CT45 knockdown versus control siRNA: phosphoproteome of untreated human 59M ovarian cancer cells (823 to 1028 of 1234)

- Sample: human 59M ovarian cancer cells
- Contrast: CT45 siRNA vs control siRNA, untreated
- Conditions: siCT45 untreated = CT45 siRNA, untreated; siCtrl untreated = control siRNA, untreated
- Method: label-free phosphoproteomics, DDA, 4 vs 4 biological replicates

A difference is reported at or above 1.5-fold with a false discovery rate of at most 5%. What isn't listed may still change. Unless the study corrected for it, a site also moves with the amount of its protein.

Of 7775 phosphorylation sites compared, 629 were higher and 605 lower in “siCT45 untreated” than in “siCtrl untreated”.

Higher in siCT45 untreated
CCPG1 S186 and/or S188 (Cell cycle progression protein 1) [Q9ULG6]: 1.8-fold, 4/4 agree, q=0.01; TRA2B S83 and/or S85 and/or S87 (Transformer-2 protein homolog beta) [P62995]: 1.8-fold, 3/3 agree, q=0.03; SRRM2 S1727 (Serine/arginine repetitive matrix protein 2) [Q9UQ35]: 1.8-fold, 4/4 agree, q=0.01; AKAP12 S787 (A-kinase anchor protein 12) [Q02952]: 1.8-fold, 4/4 agree, q=0.03; EPB41 S712 (Protein 4.1) [P11171]: 1.8-fold, 4/4 agree, q=0.01; GTSE1 S599 (G2 and S phase-expressed protein 1) [Q9NYZ3]: 1.8-fold, 4/4 agree, q=0.02; SRRM2 T2069 (Serine/arginine repetitive matrix protein 2) [Q9UQ35]: 1.8-fold, 4/4 agree, q=0.02; MKI67 S128 (Proliferation marker protein Ki-67) [P46013]: 1.8-fold, 3/3 agree, q=0.04; MAP1B S995 (Microtubule-associated protein 1B) [P46821]: 1.8-fold, 4/4 agree, q=0.04; CLASP1 T656 (CLIP-associating protein 1) [Q7Z460]: 1.8-fold, 4/4 agree, q=0.02; CEP170 S1205 and/or S1210 (Centrosomal protein of 170 kDa) [Q5SW79]: 1.8-fold, 3/3 agree, q=0.03.
UBE2E2 S11 (Ubiquitin-conjugating enzyme E2 E2) [Q96LR5]: 1.8-fold, 4/4 agree, q=0.01; TTC28 S2104 and/or S2108 (Tetratricopeptide repeat protein 28) [Q96AY4]: 1.8-fold, 4/4 agree, q=0.01; NOP56 S554 (Nucleolar protein 56) [O00567]: 1.8-fold, 4/4 agree, q=0.02; SRRM2 S1732 (Serine/arginine repetitive matrix protein 2) [Q9UQ35]: 1.8-fold, 4/4 agree, q=0.01; RUBCN S413 and/or S416 (Run domain Beclin-1-interacting and cysteine-rich domain-containing protein) [Q92622]: 1.8-fold, 3/3 agree, q=0.02; NUP153 S619 (Nuclear pore complex protein Nup153) [P49790]: 1.8-fold, 4/4 agree, q=0.04; RSF1 S1221 and/or S1223 and/or S1226 (Remodeling and spacing factor 1) [Q96T23]: 1.8-fold, 4/4 agree, q=0.02; CEP170B S986 and/or S988 (Centrosomal protein of 170 kDa protein B) [Q9Y4F5]: 1.8-fold, 4/4 agree, q=0.03; DPYSL3 S518 (Dihydropyrimidinase-related protein 3) [Q14195]: 1.8-fold, 4/4 agree, q=0.02; CLK1/CLK4 T342 (Dual specificity protein kinase CLK1) [P49759]: 1.8-fold, 2/2 agree, q=0.03; CDK12 S332 (Cyclin-dependent kinase 12) [Q9NYV4]: 1.8-fold, 4/4 agree, q=0.03.
ANK2 S3823 (Ankyrin-2) [Q01484]: 1.8-fold, 4/4 agree, q=0.008; RB1 S608 (Retinoblastoma-associated protein) [P06400]: 1.8-fold, 4/4 agree, q=0.03; SRRM2 S1729 and/or S1731 (Serine/arginine repetitive matrix protein 2) [Q9UQ35]: 1.8-fold, 4/4 agree, q=0.01; SRRM2 S1890 (Serine/arginine repetitive matrix protein 2) [Q9UQ35]: 1.8-fold, 4/4 agree, q=0.02; SRRM2 S1893 (Serine/arginine repetitive matrix protein 2) [Q9UQ35]: 1.8-fold, 4/4 agree, q=0.02; DYNC1LI2 S383 (Cytoplasmic dynein 1 light intermediate chain 2) [O43237]: 1.8-fold, 4/4 agree, q=0.03; GTSE1 S717 (G2 and S phase-expressed protein 1) [Q9NYZ3]: 1.8-fold, 3/3 agree, q=0.02; ZC3H18 S534 (Zinc finger CCCH domain-containing protein 18) [Q86VM9]: 1.8-fold, 4/4 agree, q=0.03; ZMYM3 S186 (Zinc finger MYM-type protein 3) [Q14202]: 1.8-fold, 3/3 agree, q=0.04; RIOK2 S380 (Serine/threonine-protein kinase RIO2) [Q9BVS4]: 1.8-fold, 4/4 agree, q=0.01; PRP4K S366 and/or S368 (Serine/threonine-protein kinase PRP4 homolog) [Q13523]: 1.8-fold, 4/4 agree, q=0.02.
ZC3H18 T796 (Zinc finger CCCH domain-containing protein 18) [Q86VM9]: 1.8-fold, 4/4 agree, q=0.008; HSPB1 S78 (Heat shock protein beta-1) [P04792]: 1.8-fold, 4/4 agree, q=0.05; MAP7D1 S88 (MAP7 domain-containing protein 1) [Q3KQU3]: 1.8-fold, 4/4 agree, q=0.01; MOV10 S969 (Helicase MOV-10) [Q9HCE1]: 1.8-fold, 3/3 agree, q=0.05; RPS6KB1 S441 (Ribosomal protein S6 kinase beta-1) [P23443]: 1.8-fold, 4/4 agree, q=0.02; EIF4B S425 (Eukaryotic translation initiation factor 4B) [P23588]: 1.8-fold, 4/4 agree, q=0.02; COBLL1 T260 (Cordon-bleu protein-like 1) [Q53SF7]: 1.8-fold, 4/4 agree, q=0.03; COBLL1 S256 (Cordon-bleu protein-like 1) [Q53SF7]: 1.8-fold, 4/4 agree, q=0.03; CDCA3 T37 (Cell division cycle-associated protein 3) [Q99618]: 1.8-fold, 3/3 agree, q=0.04; RFFL S240 (E3 ubiquitin-protein ligase rififylin) [Q8WZ73]: 1.8-fold, 3/3 agree, q=0.05; BCAR1 S434 (Breast cancer anti-estrogen resistance protein 1) [P56945]: 1.8-fold, 3/3 agree, q=0.04.
CDK13 S400 (Cyclin-dependent kinase 13) [Q14004]: 1.8-fold, 4/4 agree, q=0.03; MED9 S46 (Mediator of RNA polymerase II transcription subunit 9) [Q9NWA0]: 1.8-fold, 4/4 agree, q=0.01; FAM53C S232 and/or S234 (Protein FAM53C) [Q9NYF3]: 1.8-fold, 4/4 agree, q=0.03; NHSL1 S1386 and/or S1388 (NHS-like protein 1) [Q5SYE7]: 1.8-fold, 4/4 agree, q=0.02; FAM217B S366 (Protein FAM217B) [Q9NTX9]: 1.7-fold, 4/4 agree, q=0.03; TRIP12 S1036 (E3 ubiquitin-protein ligase TRIP12) [Q14669]: 1.7-fold, 4/4 agree, q=0.05; BCLAF1 S285 (Bcl-2-associated transcription factor 1) [Q9NYF8]: 1.7-fold, 4/4 agree, q=0.02; NDRG1 T328 (Protein NDRG1) [Q92597]: 1.7-fold, 4/4 agree, q=0.03; RPS6 S236 (Small ribosomal subunit protein eS6) [P62753]: 1.7-fold, 4/4 agree, q=0.03; SRRM2 S1984 (Serine/arginine repetitive matrix protein 2) [Q9UQ35]: 1.7-fold, 4/4 agree, q=0.01; M0R1G4 S26 (Uncharacterized protein ENSP00000471857): 1.7-fold, 3/3 agree, q=0.02.
CAMK2D T337 (Calcium/calmodulin-dependent protein kinase type II subunit delta) [Q13557]: 1.7-fold, 4/4 agree, q=0.01; MAP7D1 S113 (MAP7 domain-containing protein 1) [Q3KQU3]: 1.7-fold, 4/4 agree, q=0.008; IRF2BPL S662 (Probable E3 ubiquitin-protein ligase IRF2BPL) [Q9H1B7]: 1.7-fold, 4/4 agree, q=0.02; EPB41 S709 (Protein 4.1) [P11171]: 1.7-fold, 4/4 agree, q=0.02; MAP7D1 S544 (MAP7 domain-containing protein 1) [Q3KQU3]: 1.7-fold, 4/4 agree, q=0.005; RERE S1113 and/or S1115 (Arginine-glutamic acid dipeptide repeats protein) [Q9P2R6]: 1.7-fold, 4/4 agree, q=0.03; SRRM1 S429 (Serine/arginine repetitive matrix protein 1) [Q8IYB3]: 1.7-fold, 4/4 agree, q=0.02; DKC1 T458 (H/ACA ribonucleoprotein complex subunit DKC1) [O60832]: 1.7-fold, 4/4 agree, q=0.02; TPX2 S121 and/or S125 (Targeting protein for Xklp2) [Q9ULW0]: 1.7-fold, 4/4 agree, q=0.01; ABLIM3 S282 (Actin-binding LIM protein 3) [O94929]: 1.7-fold, 4/4 agree, q=0.04; SCARF2 S651 and/or S653 (Scavenger receptor class F member 2) [Q96GP6]: 1.7-fold, 4/4 agree, q=0.01.
RSRC2 S216 and/or S218 and/or T220 (Arginine/serine-rich coiled-coil protein 2) [Q7L4I2]: 1.7-fold, 4/4 agree, q=0.03; ABLIM3 S372 (Actin-binding LIM protein 3) [O94929]: 1.7-fold, 4/4 agree, q=0.05; SEC62 T158 (Translocation protein SEC62) [Q99442]: 1.7-fold, 4/4 agree, q=0.007; BRCA1 S1191 (Breast cancer type 1 susceptibility protein) [P38398]: 1.7-fold, 4/4 agree, q=0.02; BRCA1 S1187 and/or S1189 (Breast cancer type 1 susceptibility protein) [P38398]: 1.7-fold, 4/4 agree, q=0.02; NMT2 S70 (Glycylpeptide N-tetradecanoyltransferase 2) [O60551]: 1.7-fold, 4/4 agree, q=0.01; PKN1 S559 (Serine/threonine-protein kinase N1) [Q16512]: 1.7-fold, 3/3 agree, q=0.02; TGFB1I1 S194 (Transforming growth factor beta-1-induced transcript 1 protein) [O43294]: 1.7-fold, 4/4 agree, q=0.007; COPA S402 (Coatomer subunit alpha) [P53621]: 1.7-fold, 4/4 agree, q=0.01; SMTN S245 (Smoothelin) [P53814]: 1.7-fold, 4/4 agree, q=0.01; ACIN1 S243 (Apoptotic chromatin condensation inducer in the nucleus) [Q9UKV3]: 1.7-fold, 4/4 agree, q=0.03.
DST S2933 (Dystonin) [Q03001]: 1.7-fold, 3/3 agree, q=0.04; LMNB2 T34 and/or S37 (Lamin-B2) [J9JID7]: 1.7-fold, 4/4 agree, q=0.01; NMT2 S66 (Glycylpeptide N-tetradecanoyltransferase 2) [O60551]: 1.7-fold, 4/4 agree, q=0.007; NDRG1 S333 (Protein NDRG1) [Q92597]: 1.7-fold, 4/4 agree, q=0.05; PHLDB2 S418 (Pleckstrin homology-like domain family B member 2) [Q86SQ0]: 1.7-fold, 4/4 agree, q=0.03; MINK1 S754 (Misshapen-like kinase 1) [Q8N4C8]: 1.7-fold, 4/4 agree, q=0.02; DCLK1 S352 (Serine/threonine-protein kinase DCLK1) [O15075]: 1.7-fold, 4/4 agree, q=0.04; PPP1R13L S113 (RelA-associated inhibitor) [Q8WUF5]: 1.7-fold, 4/4 agree, q=0.03; MAP1B S1378 (Microtubule-associated protein 1B) [P46821]: 1.7-fold, 4/4 agree, q=0.01; RFFL S226 and/or S229 (E3 ubiquitin-protein ligase rififylin) [Q8WZ73]: 1.7-fold, 4/4 agree, q=0.01; SCAF1 S498 and/or S500 (Splicing factor, arginine/serine-rich 19) [Q9H7N4]: 1.7-fold, 4/4 agree, q=0.02.
NUCKS1 T179 (Nuclear ubiquitous casein and cyclin-dependent kinase substrate 1) [Q9H1E3]: 1.7-fold, 4/4 agree, q=0.009; TOP2A S1374 (DNA topoisomerase 2-alpha) [P11388]: 1.7-fold, 4/4 agree, q=0.03; NUCKS1 T202 (Nuclear ubiquitous casein and cyclin-dependent kinase substrate 1) [Q9H1E3]: 1.7-fold, 4/4 agree, q=0.02; SRRM2 S2692 (Serine/arginine repetitive matrix protein 2) [Q9UQ35]: 1.7-fold, 4/4 agree, q=0.008; SRSF7 S163 and/or S165 (Serine/arginine-rich splicing factor 7) [Q16629]: 1.7-fold, 4/4 agree, q=0.03; SRRM2 S1987 (Serine/arginine repetitive matrix protein 2) [Q9UQ35]: 1.7-fold, 4/4 agree, q=0.01; RERE S675 (Arginine-glutamic acid dipeptide repeats protein) [Q9P2R6]: 1.7-fold, 4/4 agree, q=0.009; IBTK S1004 (Inhibitor of Bruton tyrosine kinase) [Q9P2D0]: 1.7-fold, 3/3 agree, q=0.04; SLK S340 (STE20-like serine/threonine-protein kinase) [Q9H2G2]: 1.7-fold, 4/4 agree, q=0.04; SLC38A1 S52 (Sodium-coupled neutral amino acid symporter 1) [Q9H2H9]: 1.7-fold, 4/4 agree, q=0.03; OXTR S370 (Oxytocin receptor) [P30559]: 1.7-fold, 4/4 agree, q=0.05.
C2CD5 S662 (C2 domain-containing protein 5) [Q86YS7]: 1.7-fold, 4/4 agree, q=0.02; PAPOLA S660 (Poly(A) polymerase alpha) [P51003]: 1.7-fold, 3/3 agree, q=0.01; PAPOLA S654 (Poly(A) polymerase alpha) [P51003]: 1.7-fold, 3/3 agree, q=0.01; MDC1 S376 (Mediator of DNA damage checkpoint protein 1) [Q14676]: 1.7-fold, 4/4 agree, q=0.009.

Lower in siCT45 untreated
SH3BP2 S225 (SH3 domain-binding protein 2) [P78314]: 1.7-fold, 4/4 agree, q=0.01; SCRIB S1279 (Protein scribble homolog) [Q14160]: 1.7-fold, 4/4 agree, q=0.02; CLASP2 S596 (CLIP-associating protein 2) [O75122]: 1.7-fold, 4/4 agree, q=0.03; AKAP10 S281 (A-kinase anchor protein 10, mitochondrial) [O43572]: 1.7-fold, 3/3 agree, q=0.03; HARS2 S67 (Histidine--tRNA ligase, mitochondrial) [P49590]: 1.7-fold, 3/3 agree, q=0.03; RCC1 S11 (Regulator of chromosome condensation) [P18754]: 1.7-fold, 4/4 agree, q=0.01; PRPF38A S209 (Pre-mRNA-splicing factor 38A) [Q8NAV1]: 1.7-fold, 4/4 agree, q=0.03; STK17A S9 (Serine/threonine-protein kinase 17A) [Q9UEE5]: 1.7-fold, 4/4 agree, q=0.03; ASPSCR1 S500 (Tether containing UBX domain for GLUT4) [Q9BZE9]: 1.7-fold, 2/2 agree, q=0.04; RB1CC1 S642 (RB1-inducible coiled-coil protein 1) [Q8TDY2]: 1.7-fold, 4/4 agree, q=0.02; CHD3 S713 (Chromodomain-helicase-DNA-binding protein 3) [Q12873]: 1.7-fold, 3/3 agree, q=0.04; POGZ S425 (Pogo transposable element with ZNF domain) [Q7Z3K3]: 1.7-fold, 4/4 agree, q=0.02; LARP1B S90 (La-related protein 1B) [Q659C4]: 1.7-fold, 3/3 agree, q=0.01; SPECC1L S832 (Cytospin-A) [Q69YQ0]: 1.7-fold, 4/4 agree, q=0.01; NUMA1 S169 (Nuclear mitotic apparatus protein 1) [Q14980]: 1.7-fold, 3/3 agree, q=0.02; STAG1 S24 (Cohesin subunit SA-1) [Q8WVM7]: 1.7-fold, 4/4 agree, q=0.02; STAG1 S20 (Cohesin subunit SA-1) [Q8WVM7]: 1.7-fold, 2/2 agree, q=0.05; WWP2 S211 (NEDD4-like E3 ubiquitin-protein ligase WWP2) [O00308]: 1.7-fold, 3/3 agree, q=0.03; RBM12B S105 (RNA-binding protein 12B) [Q8IXT5]: 1.7-fold, 4/4 agree, q=0.05; WNK1 S2372 (Serine/threonine-protein kinase WNK1) [Q9H4A3]: 1.7-fold, 4/4 agree, q=0.01; RBM6 S1025 (RNA-binding protein 6) [P78332]: 1.7-fold, 4/4 agree, q=0.04; S100A16 S103 (Protein S100-A16) [Q96FQ6]: 1.7-fold, 3/3 agree, q=0.03; KIF21A S1271 (Kinesin-like protein KIF21A) [Q7Z4S6]: 1.7-fold, 4/4 agree, q=0.02; MFF S157 (Mitochondrial fission factor) [Q9GZY8]: 1.7-fold, 4/4 agree, q=0.03; MEF2D S444 (Myocyte-specific enhancer factor 2D) [Q14814]: 1.7-fold, 4/4 agree, q=0.03; SLC35B2 S427 (Adenosine 3'-phospho 5'-phosphosulfate transporter 1) [Q8TB61]: 1.7-fold, 4/4 agree, q=0.02; ATP2A2 S663 (Sarcoplasmic/endoplasmic reticulum calcium ATPase 2) [P16615]: 1.7-fold, 4/4 agree, q=0.04; ARID4B S790 and/or T793 (AT-rich interactive domain-containing protein 4B) [Q4LE39]: 1.7-fold, 4/4 agree, q=0.04.
PPHLN1 S92 (Periphilin-1) [Q8NEY8]: 1.7-fold, 2/2 agree, q=0.04; TTC4 S51 (Tetratricopeptide repeat protein 4) [O95801]: 1.7-fold, 2/2 agree, q=0.03; LIMA1 T57 (LIM domain and actin-binding protein 1) [Q9UHB6]: 1.7-fold, 3/3 agree, q=0.03; TNKS1BP1 S983 (182 kDa tankyrase-1-binding protein) [Q9C0C2]: 1.7-fold, 4/4 agree, q=0.009; PGM2L1 S175 (Glucose 1,6-bisphosphate synthase) [Q6PCE3]: 1.7-fold, 4/4 agree, q=0.02; SSBP3 S347 (Single-stranded DNA-binding protein 3) [Q9BWW4]: 1.7-fold, 4/4 agree, q=0.02; SRRM1 T220 (Serine/arginine repetitive matrix protein 1) [Q8IYB3]: 1.7-fold, 4/4 agree, q=0.02; MTUS1 S1264 (Microtubule-associated tumor suppressor 1) [Q9ULD2]: 1.7-fold, 4/4 agree, q=0.03; TRIR S39 (Telomerase RNA component interacting RNase) [Q9BQ61]: 1.7-fold, 3/3 agree, q=0.02; PHLDB2 T574 (Pleckstrin homology-like domain family B member 2) [Q86SQ0]: 1.7-fold, 4/4 agree, q=0.04; PLEKHG3 S631 (Pleckstrin homology domain-containing family G member 3) [A1L390]: 1.7-fold, 4/4 agree, q=0.04; NPDC1 S229 (Neural proliferation differentiation and control protein 1) [Q9NQX5]: 1.7-fold, 4/4 agree, q=0.05; NIBAN1 S596 (Protein Niban 1) [Q9BZQ8]: 1.7-fold, 4/4 agree, q=0.03; CARHSP1 S52 (Calcium-regulated heat-stable protein 1) [Q9Y2V2]: 1.7-fold, 4/4 agree, q=0.01; PDHA1 S293 (Pyruvate dehydrogenase E1 component subunit alpha, somatic form, mitochondrial) [P08559]: 1.7-fold, 4/4 agree, q=0.03; RPL37 S96 (Large ribosomal subunit protein eL37) [P61927]: 1.7-fold, 4/4 agree, q=0.04; CCNT2 S480 (Cyclin-T2) [O60583]: 1.7-fold, 4/4 agree, q=0.03; PPP1R37 S561 (Protein phosphatase 1 regulatory subunit 37) [O75864]: 1.7-fold, 4/4 agree, q=0.04; PUM1 S709 (Pumilio homolog 1) [Q14671]: 1.7-fold, 4/4 agree, q=0.04; CUSTOS S179 (Protein CUSTOS) [Q96C57]: 1.7-fold, 3/3 agree, q=0.04; MIDEAS S923 (Mitotic deacetylase-associated SANT domain protein) [Q6PJG2]: 1.7-fold, 3/3 agree, q=0.02; HTT S419 and/or S432 (Huntingtin) [P42858]: 1.7-fold, 4/4 agree, q=0.04; PRKAB1 S108 (5'-AMP-activated protein kinase subunit beta-1) [Q9Y478]: 1.7-fold, 4/4 agree, q=0.03; CLASP1 T1095 (CLIP-associating protein 1) [Q7Z460]: 1.7-fold, 4/4 agree, q=0.02; CBARP S703 (Voltage-dependent calcium channel beta subunit-associated regulatory protein) [Q8N350]: 1.7-fold, 4/4 agree, q=0.02; CBARP S699 (Voltage-dependent calcium channel beta subunit-associated regulatory protein) [Q8N350]: 1.7-fold, 4/4 agree, q=0.02; EI24 S326 (Etoposide-induced protein 2.4 homolog) [O14681]: 1.7-fold, 4/4 agree, q=0.005; PDHA1 S300 (Pyruvate dehydrogenase E1 component subunit alpha, somatic form, mitochondrial) [P08559]: 1.7-fold, 4/4 agree, q=0.04.
CHCHD3 S50 (MICOS complex subunit MIC19) [Q9NX63]: 1.7-fold, 4/4 agree, q=0.02; MRPS16 T130 (Small ribosomal subunit protein bS16m) [Q9Y3D3]: 1.7-fold, 4/4 agree, q=0.02; MAP7D1 S460 (MAP7 domain-containing protein 1) [Q3KQU3]: 1.7-fold, 4/4 agree, q=0.02; CEP170B S829 (Centrosomal protein of 170 kDa protein B) [Q9Y4F5]: 1.7-fold, 3/3 agree, q=0.03; RABL6 S492 (Rab-like protein 6) [Q3YEC7]: 1.7-fold, 4/4 agree, q=0.03; NEK1 S1126 (Serine/threonine-protein kinase Nek1) [Q96PY6]: 1.7-fold, 2/2 agree, q=0.04; INCENP S263 (Inner centromere protein) [Q9NQS7]: 1.7-fold, 4/4 agree, q=0.02; TFIP11 S98 (Tuftelin-interacting protein 11) [Q9UBB9]: 1.7-fold, 4/4 agree, q=0.01; EDC4 S879 (Enhancer of mRNA-decapping protein 4) [Q6P2E9]: 1.7-fold, 4/4 agree, q=0.01; LIMK1 S310 (LIM domain kinase 1) [P53667]: 1.7-fold, 4/4 agree, q=0.01; STRAP S335 and/or S338 (Serine-threonine kinase receptor-associated protein) [Q9Y3F4]: 1.7-fold, 4/4 agree, q=0.03; HUWE1 S1907 (E3 ubiquitin-protein ligase HUWE1) [Q7Z6Z7]: 1.7-fold, 4/4 agree, q=0.04; TBC1D10B T152 (TBC1 domain family member 10B) [Q4KMP7]: 1.7-fold, 4/4 agree, q=0.02; PRRC2A T782 (Protein PRRC2A) [P48634]: 1.7-fold, 4/4 agree, q=0.03; NCOR2 S956 (Nuclear receptor corepressor 2) [Q9Y618]: 1.7-fold, 3/3 agree, q=0.03; PHIP S1783 (PH-interacting protein) [Q8WWQ0]: 1.7-fold, 3/3 agree, q=0.03; CDK16 S110 (Cyclin-dependent kinase 16) [Q00536]: 1.7-fold, 4/4 agree, q=0.03; CEP131 S105 (Centrosomal protein of 131 kDa) [Q9UPN4]: 1.7-fold, 4/4 agree, q=0.03; CHAMP1 S275 (Chromosome alignment-maintaining phosphoprotein 1) [Q96JM3]: 1.7-fold, 4/4 agree, q=0.03; MTUS1 S1268 (Microtubule-associated tumor suppressor 1) [Q9ULD2]: 1.7-fold, 3/3 agree, q=0.03; ATP2B1 S1155 (Plasma membrane calcium-transporting ATPase 1) [P20020]: 1.7-fold, 4/4 agree, q=0.02; ATP2B1 T1165 (Plasma membrane calcium-transporting ATPase 1) [P20020]: 1.7-fold, 4/4 agree, q=0.01; TRAF2 T7 and/or S11 (TNF receptor-associated factor 2) [Q12933]: 1.7-fold, 4/4 agree, q=0.04; MYO9B S1290 (Unconventional myosin-IXb) [Q13459]: 1.7-fold, 4/4 agree, q=0.03; SRRM2 S2426 (Serine/arginine repetitive matrix protein 2) [Q9UQ35]: 1.7-fold, 4/4 agree, q=0.05; KMT2A S3527 (Histone-lysine N-methyltransferase 2A) [Q03164]: 1.7-fold, 4/4 agree, q=0.01; HNRNPUL2 S185 (Heterogeneous nuclear ribonucleoprotein U-like protein 2) [Q1KMD3]: 1.7-fold, 4/4 agree, q=0.04; PLEKHO2 T364 (Pleckstrin homology domain-containing family O member 2) [Q8TD55]: 1.7-fold, 4/4 agree, q=0.03.
RAD23A S125 (UV excision repair protein RAD23 homolog A) [P54725]: 1.7-fold, 3/3 agree, q=0.04; ANKRD12 S149 (Ankyrin repeat domain-containing protein 12) [Q6UB98]: 1.7-fold, 3/3 agree, q=0.05; G3BP1 S149 (Ras GTPase-activating protein-binding protein 1) [Q13283]: 1.7-fold, 2/2 agree, q=0.05; EIF2S2 S2 (Eukaryotic translation initiation factor 2 subunit 2) [P20042]: 1.7-fold, 4/4 agree, q=0.01; SEC22B S137 (Vesicle-trafficking protein SEC22b) [O75396]: 1.7-fold, 4/4 agree, q=0.04; GAPVD1 S892 (GTPase-activating protein and VPS9 domain-containing protein 1) [Q14C86]: 1.7-fold, 4/4 agree, q=0.03; EI24 S330 (Etoposide-induced protein 2.4 homolog) [O14681]: 1.7-fold, 4/4 agree, q=0.006; MAPRE3 S162 (Microtubule-associated protein RP/EB family member 3) [Q9UPY8]: 1.7-fold, 4/4 agree, q=0.03; SEC31A S799 (Protein transport protein Sec31A) [O94979]: 1.7-fold, 4/4 agree, q=0.04; TP53BP1 S1068 (TP53-binding protein 1) [Q12888]: 1.7-fold, 4/4 agree, q=0.05; EIF3B S125 (Eukaryotic translation initiation factor 3 subunit B) [P55884]: 1.7-fold, 4/4 agree, q=0.05; PKP2 S251 (Plakophilin-2) [Q99959]: 1.6-fold, 4/4 agree, q=0.01; AMIGO2 S511 (Amphoterin-induced protein 2) [Q86SJ2]: 1.6-fold, 4/4 agree, q=0.03; CTNND1 S899 (Catenin delta-1) [O60716]: 1.6-fold, 4/4 agree, q=0.02; EIF3C S39 (Eukaryotic translation initiation factor 3 subunit C) [Q99613]: 1.6-fold, 4/4 agree, q=0.03; HTATSF1 S579 (17S U2 SnRNP complex component HTATSF1) [O43719]: 1.6-fold, 4/4 agree, q=0.01; CAVIN1 S118 (Caveolae-associated protein 1) [Q6NZI2]: 1.6-fold, 4/4 agree, q=0.03; C16orf87 S50 (UPF0547 protein C16orf87) [Q6PH81]: 1.6-fold, 3/3 agree, q=0.05; CDC20 T70 (Cell division cycle protein 20 homolog) [Q12834]: 1.6-fold, 4/4 agree, q=0.01.